## Hspe1, 10 kDa heat shock protein, mitochondrial in Mus musculus (entries 1 to 207 of 621)

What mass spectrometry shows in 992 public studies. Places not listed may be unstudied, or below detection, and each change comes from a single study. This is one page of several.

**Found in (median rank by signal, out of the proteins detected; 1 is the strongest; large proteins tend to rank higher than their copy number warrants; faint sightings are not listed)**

• pancreatic epithelial cells  no. 16 of 5400 (1 study)
• IMG microglial cells  no. 20 of 7700 (2 studies, 14 to 25)
• orthotopic ovarian tumor  no. 7 of 930 (1 study)
• primary hepatocytes  no. 21 of 4900 (2 studies, 16 to 26)
• kidney tubules  no. 27 of 6100 (2 studies, 22 to 32)
• hepatoma cells  no. 34 of 8600 (1 study)
• Neuro-2a cells  no. 28 of 5200 (4 studies, 5 to 38)
• Hepa 1-6 cells  no. 32 of 6100 (2 studies, 28 to 36)
• BMA3.1A7 cells  no. 31 of 5500 (1 study)
• Y1 cells  no. 26 of 3400 (1 study)
• pancreatic cancer cells  no. 40 of 7100 (1 study)
• pelvis  no. 38 of 6100 (1 study)
• astrocytes  no. 40 of 6800 (2 studies, 11 to 70)
• hepatocytes  no. 30 of 3600 (6 studies, 9 to 140)
• BV-2 cells  no. 41 of 6000 (5 studies, 20 to 140)
• CGR8 cells  no. 41 of 6000 (1 study)
• GT1-7 cells  no. 33 of 3700 (1 study)
• forearm bone  no. 45 of 6400 (1 study)
• ovary  no. 50 of 6900 (2 studies)
• intestinal epithelial cells  no. 53 of 7300 (1 study)
• neuroblastoma tumor  no. 56 of 8200 (2 studies, 50 to 63)
• J774A.1 cells  no. 48 of 5900 (1 study)
• small cell lung cancer cells  no. 48 of 5700 (1 study)
• cultured hippocampal neurons  no. 43 of 4400 (1 study)
• late 2-cell embryo  no. 48 of 5200 (2 studies, 42 to 53)
• blastocyst  no. 44 of 4200 (5 studies, 29 to 94)
• pluripotent stem cells  no. 58 of 7000 (1 study)
• small intestine  no. 54 of 5200 (3 studies, 34 to 170)
• late 1-cell embryo  no. 54 of 5200 (2 studies, 53 to 56)
• mIMCD-3 cells  no. 54 of 5100 (2 studies, 11 to 97)
• spermatogonia  no. 59 of 5900 (2 studies, 49 to 69)
• Pfa1 embryonic fibroblasts  no. 34 of 1900 (1 study)
• gonadal adipose tissue  no. 63 of 6400 (1 study)
• C2C12 myotubes  no. 48 of 3700 (4 studies, 27 to 360)
• intestine  no. 69 of 7600 (3 studies, 30 to 460)
• large intestine  no. 68 of 7300 (1 study)
• AML12 cells  no. 51 of 4100 (3 studies, 43 to 52)
• Hoxb8 progenitor cells  no. 56 of 4800 (1 study)
• splenic marginal zone B cells  no. 57 of 4900 (1 study)
• midbrain  no. 59 of 5100 (1 study)
• marginal zone B cells  no. 58 of 4900 (1 study)
• mast cells  no. 68 of 6600 (1 study)
• RIL-175 cells  no. 37 of 1900 (1 study)
• pancreatic islets  no. 64 of 5500 (7 studies, 47 to 320)
• immortalized bone marrow-derived macrophages  no. 58 of 4400 (5 studies, 40 to 300)
• cancer-associated fibroblasts  no. 65 of 5500 (1 study)
• activated splenocytes  no. 64 of 5000 (1 study)
• Pfa1 cells  no. 58 of 4100 (1 study)
• full-grown oocytes  no. 52 of 3200 (2 studies, 44 to 59)
• colon crypt stem cells  no. 37 of 1600 (1 study)
• hematopoietic progenitor cells  no. 76 of 6600 (1 study)
• adipose tissue  no. 79 of 6500 (1 study)
• splenic red pulp macrophages  no. 79 of 6400 (1 study)
• C2C12 cells  no. 78 of 6100 (2 studies, 24 to 130)
• embryonic cerebral cortex  no. 79 of 6200 (2 studies, 32 to 130)
• RAW264.7 cells  no. 62 of 3800 (6 studies, 16 to 270)
• MII oocytes  no. 62 of 3800 (4 studies, 45 to 89)
• cerebral microvessels  no. 49 of 2300 (1 study)
• colon absorptive progenitor cells  no. 42 of 1600 (1 study)
• calvaria  no. 71 of 4600 (1 study)
• embryonic stem cells  no. 76 of 4900 (26 studies, middle half 40 to 130)
• kidney medullary cells  no. 71 of 4200 (1 study)
• cardiac outflow tract  no. 88 of 6200 (1 study)
• glomerulus  no. 74 of 4200 (5 studies, 54 to 700)
• preCFU-E bone marrow progenitors  no. 76 of 4400 (1 study)
• renal proximal tubule cells  no. 53 of 2000 (1 study)
• Purkinje cells  no. 61 of 2600 (1 study)
• spermatocytes  no. 100 of 7000 (1 study)
• embryo  no. 88 of 5400 (2 studies, 46 to 130)
• primary myoblasts  no. 86 of 5000 (2 studies, 59 to 110)
• NIH-3T3 cells  no. 77 of 4100 (10 studies, middle half 60 to 110)
• somites  no. 100 of 7500 (1 study)
• granulosa cells  no. 70 of 3200 (1 study)
• cortical neurons  no. 87 of 4900 (9 studies, middle half 64 to 690)
• Th17 cells  no. 86 of 4600 (2 studies, 69 to 100)
• thymus  no. 110 of 7800 (3 studies, 43 to 130)
• morula  no. 64 of 2400 (4 studies, 42 to 150)
• frontal cortex  no. 85 of 4200 (3 studies, 3 to 860)
• LM3 cells  no. 100 of 5800 (1 study)
• colon secretory progenitor cells  no. 46 of 1100 (1 study)
• reprogrammed hepatocytes  no. 85 of 3800 (1 study)
• iKras PDAC cells  no. 99 of 5100 (1 study)
• colon epithelial cells  no. 96 of 4700 (5 studies, 36 to 670)
• embryonic fibroblasts  no. 98 of 4800 (26 studies, middle half 75 to 200)
• anterior presomitic mesoderm  no. 130 of 7500 (1 study)
• pancreatic beta cells  no. 78 of 2700 (2 studies, 21 to 130)
• 1-cell embryo  no. 68 of 2000 (2 studies, 55 to 80)
• abscess interface (Mus musculus with Staphylococcus aureus)  no. 71 of 2200 (1 study)
• intestinal organoids  no. 100 of 4600 (3 studies, 25 to 160)
• 8-cell embryo  no. 67 of 1900 (4 studies, 57 to 140)
• microglia  no. 120 of 5600 (10 studies, middle half 57 to 190)
• macrophages  no. 110 of 5500 (2 studies, 82 to 150)
• colon enterocytes  no. 61 of 1500 (1 study)
• skin fibroblasts  no. 120 of 5400 (1 study)
• liver  no. 110 of 4300 (99 studies, middle half 46 to 220)
• gastruloids  no. 120 of 5000 (1 study)
• oocytes  no. 74 of 2000 (8 studies, middle half 58 to 130)
• stomach  no. 140 of 7700 (3 studies, 110 to 250)
• spleen  no. 140 of 6300 (12 studies, middle half 99 to 180)
• cortical cultures  no. 88 of 2700 (2 studies, 32 to 140)
• mini-oocytes  no. 130 of 6000 (1 study)
• 4-cell embryo  no. 71 of 1700 (4 studies, 52 to 130)
• brown adipose tissue  no. 110 of 4300 (11 studies, middle half 60 to 180)
• cortical cultures (Mus musculus with Human alphaherpesvirus 1)  no. 110 of 4100 (1 study)
• muscle stem cells  no. 130 of 5900 (2 studies, 110 to 160)
• gonadal white adipocytes  no. 150 of 7600 (1 study)
• posterior presomitic mesoderm  no. 150 of 7400 (1 study)
• lung adenocarcinoma cells  no. 130 of 5500 (1 study)
• circle of Willis  no. 120 of 4000 (1 study)
• cortical projection neurons  no. 69 of 1400 (1 study)
• neocortex  no. 130 of 5100 (1 study)
• E0771 cells  no. 140 of 6000 (1 study)
• subcutaneous white adipose tissue  no. 140 of 6100 (3 studies, 70 to 220)
• left ventricle  no. 130 of 4600 (7 studies, 43 to 200)
• kidney abscess (Mus musculus with Staphylococcus aureus)  no. 86 of 2100 (1 study)
• striatum  no. 130 of 4700 (11 studies, middle half 110 to 270)
• MutuDC cells  no. 160 of 6400 (1 study)
• kidney  no. 140 of 4800 (28 studies, middle half 84 to 230)
• ventral tegmental area  no. 110 of 3200 (1 study)
• oocytes and preimplantation embryos  no. 100 of 2600 (1 study)
• B cells  no. 150 of 6000 (3 studies, 130 to 900)
• metaphase II oocytes  no. 81 of 1600 (1 study)
• Renca cells  no. 61 of 920 (1 study)
• 2-cell embryo  no. 86 of 1800 (2 studies, 77 to 96)
• dentate gyrus  no. 120 of 3800 (2 studies, 110 to 140)
• femur  no. 120 of 3700 (2 studies, 26 to 220)
• kidney cortex  no. 84 of 1700 (2 studies, 30 to 140)
• hippocampal CA pyramidal cell layer  no. 120 of 3800 (1 study)
• CD8+ T cells  no. 160 of 6500 (15 studies, middle half 72 to 260)
• leukemia stem cells  no. 160 of 6100 (2 studies, 29 to 290)
• liver-recruited macrophages  no. 140 of 4600 (1 study)
• head  no. 160 of 5800 (1 study)
• type II pneumocytes  no. 83 of 1600 (1 study)
• CT26 cells  no. 95 of 2100 (1 study)
• B16-F10 cells  no. 180 of 7400 (1 study)
• cytotoxic T cells  no. 170 of 6600 (5 studies, 130 to 910)
• inhibitory forebrain neurons  no. 130 of 3800 (1 study)
• brainstem  no. 120 of 3300 (1 study)
• mixed forebrain culture  no. 120 of 3300 (1 study)
• small intestine epithelium  no. 140 of 4200 (2 studies, 29 to 240)
• hypothalamus  no. 130 of 3900 (9 studies, middle half 52 to 190)
• MPC3 cells  no. 110 of 2500 (1 study)
• C2C12 myoblasts  no. 88 of 1700 (1 study)
• right ventricle  no. 150 of 4800 (4 studies, 99 to 190)
• colon tuft cells  no. 63 of 830 (1 study)
• retinal progenitor cells  no. 150 of 4700 (1 study)
• calvarial osteoblasts  no. 160 of 4800 (1 study)
• spinal cord  no. 130 of 3300 (6 studies, 70 to 210)
• testis  no. 170 of 5500 (8 studies, middle half 130 to 200)
• EpH4 cells  no. 99 of 1800 (1 study)
• osteoclasts  no. 140 of 3400 (1 study)
• suprachiasmatic nucleus  no. 91 of 1500 (1 study)
• 3T3-L1 adipocytes  no. 130 of 3000 (1 study)
• pancreas  no. 200 of 7000 (3 studies, 31 to 320)
• NSC-34 cells  no. 190 of 6300 (1 study)
• spleen B cells  no. 180 of 5900 (2 studies, 110 to 250)
• sperm  no. 150 of 4200 (3 studies, 50 to 290)
• fibroblasts  no. 190 of 6400 (2 studies, 150 to 230)
• preMegE bone marrow progenitors  no. 160 of 4200 (1 study)
• immortalized macrophages  no. 140 of 3400 (2 studies, 140 to 150)
• neural stem cells  no. 140 of 3600 (4 studies, 96 to 420)
• gastric epithelial cells  no. 160 of 4400 (1 study)
• hippocampal neurons  no. 210 of 7300 (2 studies, 77 to 340)
• CD4+ T cells  no. 190 of 6100 (9 studies, middle half 120 to 500)
• bEnd.3 cells  no. 180 of 5300 (2 studies, 93 to 260)
• heart  no. 140 of 3400 (38 studies, middle half 97 to 230)
• MEF cells  no. 180 of 5100 (1 study)
• lens  no. 140 of 3100 (2 studies, 110 to 170)
• cerebellum  no. 150 of 3500 (12 studies, middle half 100 to 220)
• muscle-tendon junction  no. 150 of 3400 (1 study)
• Paneth cells  no. 170 of 4600 (1 study)
• NCU10K cells  no. 150 of 3600 (1 study)
• intestinal dendritic cells  no. 62 of 580 (1 study)
• sublingual gland  no. 160 of 3900 (1 study)
• neural retina  no. 210 of 6200 (2 studies, 180 to 240)
• activated T cells  no. 130 of 2300 (1 study)
• corpus callosum  no. 190 of 5100 (2 studies, 180 to 200)
• Paneth cells (Mus musculus with Salmonella enterica)  no. 180 of 4600 (1 study)
• colon epithelium (Mus musculus with Citrobacter rodentium)  no. 210 of 6300 (1 study)
• Hoxb8-derived macrophages  no. 190 of 5100 (2 studies, 110 to 270)
• cultured microglia  no. 230 of 7000 (1 study)
• colonic mucus  no. 110 of 1500 (1 study)
• natural killer cells  no. 190 of 4600 (2 studies, 89 to 280)
• bone marrow pro/pre-B cells  no. 180 of 4200 (1 study)
• epididymal white adipose tissue  no. 200 of 4800 (5 studies, 130 to 290)
• brain  no. 190 of 4400 (46 studies, middle half 92 to 410)
• kidney glomerulus  no. 270 of 8800 (1 study)
• lung neutrophils  no. 180 of 3800 (1 study)
• germinal vesicle oocytes  no. 180 of 3800 (2 studies, 94 to 260)
• bone marrow-derived macrophages  no. 170 of 3600 (13 studies, middle half 110 to 780)
• dentate gyrus granule cell layer  no. 180 of 3700 (1 study)
• peritoneal exudate cells  no. 200 of 4700 (1 study)
• fetal liver HSPCs  no. 180 of 3800 (1 study)
• motor cortex  no. 140 of 2100 (1 study)
• brain endothelial cells  no. 170 of 3100 (7 studies, 52 to 540)
• right atrium  no. 230 of 5500 (2 studies, 230 to 240)
• left atrium  no. 230 of 5300 (2 studies, 210 to 250)
• spinal cord neural stem cells  no. 230 of 5400 (1 study)
• soleus muscle  no. 190 of 3500 (8 studies, middle half 170 to 250)
• colon  no. 180 of 3300 (12 studies, middle half 130 to 280)
• cerebral cortex  no. 210 of 4400 (16 studies, middle half 170 to 380)
• PMJ2-R cells  no. 62 of 370 (1 study)
• hippocampus  no. 210 of 4000 (50 studies, middle half 90 to 300)
• ML-1 cells  no. 280 of 7000 (1 study)
• prostate  no. 180 of 3100 (2 studies, 140 to 220)
• bone marrow-derived macrophages (Mus musculus with Mycobacterium avium)  no. 150 of 2100 (1 study)
• prefrontal cortex  no. 250 of 5600 (4 studies, 120 to 720)